PE 18:4_22:6

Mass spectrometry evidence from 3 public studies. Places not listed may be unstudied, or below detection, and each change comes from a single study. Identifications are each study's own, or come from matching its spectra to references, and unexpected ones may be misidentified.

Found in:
  skeletal muscle (Mus musculus) | 1 study
  liver (Mus musculus) | 1 study

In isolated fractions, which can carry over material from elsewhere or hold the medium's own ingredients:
  skeletal muscle, mitochondria (Mus musculus) | 1 study